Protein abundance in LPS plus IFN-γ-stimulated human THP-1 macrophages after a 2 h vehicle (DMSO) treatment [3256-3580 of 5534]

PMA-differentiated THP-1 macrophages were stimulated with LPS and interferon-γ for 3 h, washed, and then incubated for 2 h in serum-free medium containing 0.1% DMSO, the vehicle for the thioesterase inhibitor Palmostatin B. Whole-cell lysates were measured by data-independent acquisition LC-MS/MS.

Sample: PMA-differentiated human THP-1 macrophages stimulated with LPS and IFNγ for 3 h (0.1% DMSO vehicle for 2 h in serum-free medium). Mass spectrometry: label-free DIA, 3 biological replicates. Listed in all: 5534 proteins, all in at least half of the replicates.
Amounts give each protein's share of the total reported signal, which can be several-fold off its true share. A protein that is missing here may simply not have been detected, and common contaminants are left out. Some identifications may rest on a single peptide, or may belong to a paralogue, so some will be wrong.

Symbol	Description	Share (ppm)	Detected in
SPRYD4	SPRY domain-containing protein 4	19	3/3
RTN2	Reticulon-2	19	3/3
UBIAD1	UbiA prenyltransferase domain-containing protein 1	19	3/3
TNFAIP3	Tumor necrosis factor alpha-induced protein 3	19	3/3
NCBP3	Nuclear cap-binding protein subunit 3	19	3/3
MTMR9	Myotubularin-related protein 9	19	3/3
EZH2	Histone-lysine N-methyltransferase EZH2	19	3/3
OVCA2	Esterase OVCA2	19	3/3
PELP1	Proline-, glutamic acid- and leucine-rich protein 1	19	3/3
SYNRG	Synergin gamma	19	3/3
ERO1B	ERO1-like protein beta	19	3/3
CGGBP1	CGG triplet repeat-binding protein 1	19	3/3
HDDC3	Guanosine-3',5'-bis(diphosphate) 3'-pyrophosphohydrolase MESH1	19	3/3
RACGAP1	Rac GTPase-activating protein 1	19	3/3
NUDT3	Diphosphoinositol polyphosphate phosphohydrolase 1	19	3/3
TMED3	Transmembrane emp24 domain-containing protein 3	19	3/3
DAGLB	Diacylglycerol lipase-beta	19	3/3
ASMTL	Probable bifunctional dTTP/UTP pyrophosphatase/methyltransferase protein	19	3/3
MED6	Mediator of RNA polymerase II transcription subunit 6	19	3/3
GPATCH4	G patch domain-containing protein 4	19	3/3
S100B	Protein S100-B	19	3/3
CIZ1	Cip1-interacting zinc finger protein	19	3/3
EXOC2	Exocyst complex component 2	19	3/3
BDH1	D-beta-hydroxybutyrate dehydrogenase, mitochondrial	19	3/3
RABAC1	Prenylated Rab acceptor protein 1	18	3/3
RBMXL1	RNA binding motif protein, X-linked-like-1	18	3/3
ELMOD2	ELMO domain-containing protein 2	18	3/3
WDR46	WD repeat-containing protein 46	18	3/3
POM121C	Nuclear envelope pore membrane protein POM 121C	18	3/3
MSR1	Macrophage scavenger receptor types I and II	18	3/3
ITSN2	Intersectin-2	18	3/3
ITGB5	Integrin beta-5	18	3/3
SLC25A4	ADP/ATP translocase 1	18	3/3
TMPPE	Transmembrane protein with metallophosphoesterase domain	18	3/3
STX8	Syntaxin-8	18	3/3
PPFIA1	Liprin-alpha-1	18	3/3
TATDN3	Deoxyribonuclease TATDN3	18	3/3
COG5	Conserved oligomeric Golgi complex subunit 5	18	3/3
ARMC6	Armadillo repeat-containing protein 6	18	3/3
LCLAT1	Lysocardiolipin acyltransferase 1	18	3/3
F11R	Junctional adhesion molecule A	18	3/3
PHKB	Phosphorylase b kinase regulatory subunit beta	18	3/3
USP36	Ubiquitin carboxyl-terminal hydrolase 36	18	3/3
CRK	Adapter molecule crk	18	3/3
WBP4	WW domain-binding protein 4	18	3/3
CCPG1	Cell cycle progression protein 1	18	3/3
TRAPPC6B	Trafficking protein particle complex subunit 6B	18	3/3
MRPS18A	Large ribosomal subunit protein mL66	18	3/3
ERF	ETS domain-containing transcription factor ERF	18	3/3
IKBIP	Inhibitor of nuclear factor kappa-B kinase-interacting protein	18	3/3
KTI12	Protein KTI12 homolog	18	3/3
CDK13	Cyclin-dependent kinase 13	18	3/3
AARSD1	Alanyl-tRNA editing protein Aarsd1	18	3/3
GPSM3	G-protein-signaling modulator 3	18	3/3
ANTXR2	Anthrax toxin receptor 2	18	3/3
ZC3HC1	Zinc finger C3HC-type protein 1	18	3/3
LSM14B	Protein LSM14 homolog B	18	3/3
TRAPPC2L	Trafficking protein particle complex subunit 2-like protein	18	3/3
ETFDH	Electron transfer flavoprotein-ubiquinone oxidoreductase, mitochondrial	18	3/3
GTF3C3	General transcription factor 3C polypeptide 3	18	3/3
STX5	Syntaxin-5	18	3/3
RBM7	RNA-binding protein 7	18	3/3
UPF3B	Regulator of nonsense transcripts 3B	18	3/3
CAAP1	Caspase activity and apoptosis inhibitor 1	18	3/3
GNL2	Nucleolar GTP-binding protein 2	18	3/3
BLOC1S2	Biogenesis of lysosome-related organelles complex 1 subunit 2	18	3/3
CDC123	Translation initiation factor eIF2 assembly protein	18	3/3
MANBA	Beta-mannosidase	18	3/3
FLOT1	Flotillin-1	18	3/3
EARS2	Nondiscriminating glutamyl-tRNA synthetase EARS2, mitochondrial	18	3/3
MBD1	Methyl-CpG-binding domain protein 1	18	3/3
BAG5	BAG family molecular chaperone regulator 5	18	3/3
QRSL1	Glutamyl-tRNA(Gln) amidotransferase subunit A, mitochondrial	18	3/3
HPS5	BLOC-2 complex member HPS5	18	3/3
ATP9B	Probable phospholipid-transporting ATPase IIB	18	3/3
DNAJB12	DnaJ homolog subfamily B member 12	18	3/3
ALDH3B1	Aldehyde dehydrogenase family 3 member B1	18	3/3
EFL1	Elongation factor-like GTPase 1	18	3/3
MMTAG2	Multiple myeloma tumor-associated protein 2	18	3/3
NUDT16L1	Tudor-interacting repair regulator protein	18	3/3
GDAP2	Ganglioside-induced differentiation-associated protein 2	18	3/3
BOLA3	BolA-like protein 3	18	3/3
ZNF598	E3 ubiquitin-protein ligase ZNF598	18	3/3
SPAG7	Sperm-associated antigen 7	18	3/3
DMAC2L	ATP synthase subunit s, mitochondrial	18	3/3
MRPL16	Large ribosomal subunit protein uL16m	18	3/3
ATAD5	ATPase family AAA domain-containing protein 5	18	3/3
ZC3H7A	Zinc finger CCCH domain-containing protein 7A	18	3/3
GIMAP8	GTPase IMAP family member 8	18	3/3
EDC3	Enhancer of mRNA-decapping protein 3	18	3/3
ARID1B	AT-rich interactive domain-containing protein 1B	18	3/3
STX18	Syntaxin-18	18	3/3
CNOT10	CCR4-NOT transcription complex subunit 10	18	3/3
MEF2C	Myocyte-specific enhancer factor 2C	18	3/3
RAB29	Ras-related protein Rab-7L1	18	3/3
SLC27A3	Long-chain fatty acid transport protein 3	18	3/3
TMEM115	Transmembrane protein 115	18	3/3
NT5C3A	Cytosolic 5'-nucleotidase 3A	18	3/3
TOR1B	Torsin-1B	18	3/3
RNF126	E3 ubiquitin-protein ligase RNF126	18	3/3
LY75	Lymphocyte antigen 75	18	3/3
RPRD1A	Regulation of nuclear pre-mRNA domain-containing protein 1A	18	3/3
SHCBP1	SHC SH2 domain-binding protein 1	17	3/3
ZFP36L2	mRNA decay activator protein ZFP36L2	17	3/3
MAZ	Myc-associated zinc finger protein	17	3/3
GTF3C1	General transcription factor 3C polypeptide 1	17	3/3
CCDC6	Coiled-coil domain-containing protein 6	17	3/3
USP47	Ubiquitin carboxyl-terminal hydrolase 47	17	3/3
IPO11	Importin-11	17	3/3
MTA1	Metastasis-associated protein MTA1	17	3/3
TMEM65	Transmembrane protein 65	17	3/3
C11orf68	UPF0696 protein C11orf68	17	3/3
MFN2	Mitofusin-2	17	3/3
NT5DC3	5'-nucleotidase domain-containing protein 3	17	3/3
PRAG1	Inactive tyrosine-protein kinase PRAG1	17	3/3
UBE2J1	Ubiquitin-conjugating enzyme E2 J1	17	3/3
TMEM209	Transmembrane protein 209	17	3/3
GNE	Bifunctional UDP-N-acetylglucosamine 2-epimerase/N-acetylmannosamine kinase	17	3/3
COG1	Conserved oligomeric Golgi complex subunit 1	17	3/3
COG4	Conserved oligomeric Golgi complex subunit 4	17	3/3
PACC1	Proton-activated chloride channel	17	3/3
PAAF1	Proteasomal ATPase-associated factor 1	17	3/3
RBPJ	Recombining binding protein suppressor of hairless	17	3/3
SEC24B	Protein transport protein Sec24B	17	3/3
MAP3K20	Mitogen-activated protein kinase kinase kinase 20	17	3/3
GCA	Grancalcin	17	3/3
TXNIP	Thioredoxin-interacting protein	17	3/3
VPS18	Vacuolar protein sorting-associated protein 18 homolog	17	3/3
DHX29	ATP-dependent RNA helicase DHX29	17	3/3
ELP1	Elongator complex protein 1	17	3/3
IPCEF1	Interactor protein for cytohesin exchange factors 1	17	3/3
PPP1R21	Protein phosphatase 1 regulatory subunit 21	17	3/3
ING5	Inhibitor of growth protein 5	17	3/3
ANKRD17	Ankyrin repeat domain-containing protein 17	17	3/3
AIDA	Axin interactor, dorsalization-associated protein	17	3/3
RTN4IP1	NAD(P)H oxidoreductase RTN4IP1, mitochondrial	17	3/3
FDXR	NADPH:adrenodoxin oxidoreductase, mitochondrial	17	3/3
SCAF1	Splicing factor, arginine/serine-rich 19	17	3/3
HEATR6	HEAT repeat-containing protein 6	17	3/3
F8A1	40-kDa huntingtin-associated protein	17	3/3
CRLF3	Cytokine receptor-like factor 3	17	3/3
POLR2H	DNA-directed RNA polymerases I, II, and III subunit RPABC3	17	3/3
CCNK	Cyclin-K	17	3/3
LTV1	Protein LTV1 homolog	17	3/3
ZYG11B	Protein zyg-11 homolog B	17	3/3
TSPYL5	Testis-specific Y-encoded-like protein 5	17	3/3
TMEM141	Transmembrane protein 141	17	3/3
MED22	Mediator of RNA polymerase II transcription subunit 22	17	3/3
CPD	Carboxypeptidase D	17	3/3
ALG1	Chitobiosyldiphosphodolichol beta-mannosyltransferase	17	3/3
RBM33	RNA-binding protein 33	17	3/3
SLC33A1	Acetyl-coenzyme A transporter 1	17	3/3
ITGAV	Integrin alpha-V	17	3/3
MYL6B	Myosin light chain 6B	17	3/3
CDC45	Cell division control protein 45 homolog	17	3/3
TRIM22	E3 ubiquitin-protein ligase TRIM22	17	3/3
PRKAB1	5'-AMP-activated protein kinase subunit beta-1	17	3/3
CHKB	Choline/ethanolamine kinase	17	3/3
UBE2E1	Ubiquitin-conjugating enzyme E2 E1	17	3/3
KIFC1	Kinesin-like protein KIFC1	17	3/3
RBCK1	RanBP-type and C3HC4-type zinc finger-containing protein 1	17	3/3
DGUOK	Deoxyguanosine kinase, mitochondrial	17	3/3
TLK2	Serine/threonine-protein kinase tousled-like 2	17	3/3
ACOX3	Peroxisomal acyl-coenzyme A oxidase 3	17	3/3
SLFN5	Schlafen family member 5	17	3/3
GGCX	Vitamin K-dependent gamma-carboxylase	17	3/3
GSTZ1	Maleylacetoacetate isomerase	17	3/3
HSD17B7	3-keto-steroid reductase/17-beta-hydroxysteroid dehydrogenase 7	17	3/3
SHC1	SHC-transforming protein 1	17	3/3
SNX4	Sorting nexin-4	17	3/3
MTX3	Metaxin-3	17	3/3
ALG12	Dol-P-Man:Man(7)GlcNAc(2)-PP-Dol alpha-1,6-mannosyltransferase	17	3/3
FBXO4	F-box only protein 4	17	3/3
NR4A3	Nuclear receptor subfamily 4 group A member 3	17	3/3
GALE	UDP-glucose 4-epimerase	17	3/3
ORMDL3	ORM1-like protein 3	17	3/3
UBE2C	Ubiquitin-conjugating enzyme E2 C	17	3/3
TUBGCP3	Gamma-tubulin complex component 3	17	3/3
DNAAF10	Dynein axonemal assembly factor 10	17	3/3
WDR11	WD repeat-containing protein 11	17	3/3
CDC42SE2	CDC42 small effector protein 2	17	3/3
NCOA7	Nuclear receptor coactivator 7	17	3/3
FAM120B	Constitutive coactivator of peroxisome proliferator-activated receptor gamma	17	3/3
TASOR	Protein TASOR	17	3/3
RANBP10	Ran-binding protein 10	17	3/3
UBR1	E3 ubiquitin-protein ligase UBR1	16	3/3
DDX51	ATP-dependent RNA helicase DDX51	16	3/3
RBKS	Ribokinase	16	3/3
DERA	Deoxyribose-phosphate aldolase	16	3/3
ENAH	Protein enabled homolog	16	3/3
LYRM4	LYR motif-containing protein 4	16	3/3
RDH10	Retinol dehydrogenase 10	16	3/3
GPKOW	G-patch domain and KOW motifs-containing protein	16	3/3
EIF4ENIF1	Eukaryotic translation initiation factor 4E transporter	16	3/3
VMA12	Vacuolar ATPase assembly protein VMA12	16	3/3
HEXIM1	Protein HEXIM1	16	3/3
FDX1	Adrenodoxin, mitochondrial	16	3/3
APP	Amyloid-beta precursor protein	16	3/3
UTP14A	U3 small nucleolar RNA-associated protein 14 homolog A	16	3/3
GIT1	ARF GTPase-activating protein GIT1	16	3/3
DIP2B	Disco-interacting protein 2 homolog B	16	3/3
MED15	Mediator of RNA polymerase II transcription subunit 15	16	3/3
STARD7	StAR-related lipid transfer protein 7, mitochondrial	16	3/3
BECN1	Beclin-1	16	3/3
SAAL1	Protein SAAL1	16	3/3
PLK1	Serine/threonine-protein kinase PLK1	16	3/3
MPRIP	Myosin phosphatase Rho-interacting protein	16	3/3
TEFM	Transcription elongation factor, mitochondrial	16	3/3
FERRY3	Ferry endosomal RAB5 effector complex subunit 3	16	3/3
JUN	Transcription factor Jun	16	3/3
MIER1	Mesoderm induction early response protein 1	16	3/3
INTS13	Integrator complex subunit 13	16	3/3
CNTRL	Centriolin	16	3/3
SDC4	Syndecan-4	16	3/3
CLASP1	CLIP-associating protein 1	16	3/3
ERBIN	Erbin	16	3/3
PLEKHA2	Pleckstrin homology domain-containing family A member 2	16	3/3
GATC	Glutamyl-tRNA(Gln) amidotransferase subunit C, mitochondrial	16	3/3
THUMPD3	tRNA (guanine(6)-N(2))-methyltransferase THUMP3	16	3/3
TFB1M	Dimethyladenosine transferase 1, mitochondrial	16	3/3
MRPS15	Small ribosomal subunit protein uS15m	16	3/3
TRAFD1	TRAF-type zinc finger domain-containing protein 1	16	3/3
NIPBL	Nipped-B-like protein	16	3/3
RABIF	Guanine nucleotide exchange factor MSS4	16	3/3
GEM	GTP-binding protein GEM	16	3/3
DDX47	Probable ATP-dependent RNA helicase DDX47	16	3/3
CNIH4	Protein cornichon homolog 4	16	3/3
RHOT1	Mitochondrial Rho GTPase 1	16	3/3
RTF2	Replication termination factor 2	16	3/3
BRAT1	Integrator complex assembly factor BRAT1	16	3/3
FRYL	Protein furry homolog-like	16	3/3
LRCH1	Leucine-rich repeat and calponin homology domain-containing protein 1	16	3/3
SLBP	Histone RNA hairpin-binding protein	16	3/3
HAUS2	HAUS augmin-like complex subunit 2	16	3/3
NOTCH1	Neurogenic locus notch homolog protein 1	16	3/3
EIF4E2	Eukaryotic translation initiation factor 4E type 2	16	3/3
DOP1B	Protein DOP1B	16	3/3
FUT8	Alpha-(1,6)-fucosyltransferase	16	3/3
INTS12	Integrator complex subunit 12	16	3/3
IBA57	Iron-sulfur cluster assembly factor IBA57, mitochondrial	16	3/3
TRAPPC9	Trafficking protein particle complex subunit 9	16	3/3
MRPL10	Large ribosomal subunit protein uL10m	16	2/3
UBR5	E3 ubiquitin-protein ligase UBR5	16	3/3
MTMR14	Phosphatidylinositol-3,5-bisphosphate 3-phosphatase MTMR14	16	3/3
UBE3A	Ubiquitin-protein ligase E3A	16	3/3
BPTF	Nucleosome-remodeling factor subunit BPTF	16	3/3
SNUPN	Snurportin-1	16	3/3
DMXL2	DmX-like protein 2	16	3/3
NCK2	Cytoplasmic protein NCK2	16	3/3
PRMT3	Protein arginine N-methyltransferase 3	16	3/3
CRTC2	CREB-regulated transcription coactivator 2	16	3/3
VPS53	Vacuolar protein sorting-associated protein 53 homolog	16	3/3
IRF3	Interferon regulatory factor 3	16	3/3
STEAP4	Metalloreductase STEAP4	16	3/3
MAFG	Transcription factor MafG	16	3/3
TRIP13	Pachytene checkpoint protein 2 homolog	15	3/3
CREBBP	CREB-binding protein	15	3/3
CHURC1	Protein Churchill	15	3/3
SDAD1	Protein SDA1 homolog	15	3/3
NUMB	Protein numb homolog	15	3/3
TAPT1	Transmembrane anterior posterior transformation protein 1 homolog	15	3/3
TLR2	Toll-like receptor 2	15	3/3
NKAP	NF-kappa-B-activating protein	15	3/3
DNAJC17	DnaJ homolog subfamily C member 17	15	3/3
ZC3H13	Zinc finger CCCH domain-containing protein 13	15	3/3
ADGRL2	Adhesion G protein-coupled receptor L2	15	3/3
SLC12A9	Solute carrier family 12 member 9	15	3/3
ORC3	Origin recognition complex subunit 3	15	3/3
EXOC3	Exocyst complex component 3	15	3/3
LRIF1	Ligand-dependent nuclear receptor-interacting factor 1	15	3/3
STX10	Syntaxin-10	15	3/3
SREK1	Splicing regulatory glutamine/lysine-rich protein 1	15	3/3
CHD1L	Chromodomain-helicase-DNA-binding protein 1-like	15	3/3
PPP4R3B	Serine/threonine-protein phosphatase 4 regulatory subunit 3B	15	3/3
SUN1	SUN domain-containing protein 1	15	3/3
HPF1	Histone PARylation factor 1	15	3/3
DAPK3	Death-associated protein kinase 3	15	3/3
PPM1A	Protein phosphatase 1A	15	3/3
GLIPR1	Glioma pathogenesis-related protein 1	15	3/3
TBC1D1	TBC1 domain family member 1	15	3/3
ARSA	Arylsulfatase A	15	3/3
COQ7	NADPH-dependent 3-demethoxyubiquinone 3-hydroxylase, mitochondrial	15	3/3
HK3	Hexokinase-3	15	3/3
NT5C	5'(3')-deoxyribonucleotidase, cytosolic type	15	3/3
TRAPPC1	Trafficking protein particle complex subunit 1	15	3/3
ZNF629	Zinc finger protein 629	15	3/3
FBN2	Fibrillin-2	15	3/3
NFKBIA	NF-kappa-B inhibitor alpha	15	3/3
RIPK1	Receptor-interacting serine/threonine-protein kinase 1	15	3/3
LMBRD1	Lysosomal cobalamin transport escort protein LMBD1	15	3/3
TRAPPC2/TRAPPC2B	Trafficking protein particle complex subunit 2	15	3/3
SEC11C	Signal peptidase complex catalytic subunit SEC11C	15	3/3
RBM38	RNA-binding protein 38	15	3/3
PDCD2	Programmed cell death protein 2	15	3/3
TMEM126B	Complex I assembly factor TMEM126B, mitochondrial	15	3/3
RBM6	RNA-binding protein 6	15	3/3
ZNF346	Zinc finger protein 346	15	3/3
TRIOBP	TRIO and F-actin-binding protein	15	3/3
ECSIT	Evolutionarily conserved signaling intermediate in Toll pathway, mitochondrial	15	3/3
SPECC1	Cytospin-B	15	3/3
SMAD4	Mothers against decapentaplegic homolog 4	15	3/3
CCDC137	Coiled-coil domain-containing protein 137	15	3/3
MILR1	Allergin-1	15	3/3
DCAF1	DDB1- and CUL4-associated factor 1	15	3/3
COMMD7	COMM domain-containing protein 7	15	3/3
LTN1	E3 ubiquitin-protein ligase listerin	15	3/3
XPC	DNA repair protein complementing XP-C cells	15	3/3
RPIA	Ribose-5-phosphate isomerase	15	3/3
SLC29A1	Equilibrative nucleoside transporter 1	15	3/3
VPS26C	Vacuolar protein sorting-associated protein 26C	15	3/3
TJAP1	Tight junction-associated protein 1	15	3/3
ANAPC7	Anaphase-promoting complex subunit 7	15	3/3
MIPEP	Mitochondrial intermediate peptidase	15	3/3
TRIQK	Triple QxxK/R motif-containing protein	15	3/3
SLC25A32	Solute carrier family 25 member 32	15	3/3
TMEM38B	Trimeric intracellular cation channel type B	15	3/3
PI4KB	Phosphatidylinositol 4-kinase beta	15	3/3
ADAMDEC1	ADAM DEC1	15	3/3
REXO2	Oligoribonuclease, mitochondrial	15	3/3
GPAT3	Glycerol-3-phosphate acyltransferase 3	15	3/3
IL16	Pro-interleukin-16	15	3/3
STXBP5	Syntaxin-binding protein 5	15	3/3
EXOC8	Exocyst complex component 8	15	3/3
NCAPD3	Condensin-2 complex subunit D3	15	3/3
AFG2A	ATPase family gene 2 protein homolog A	15	3/3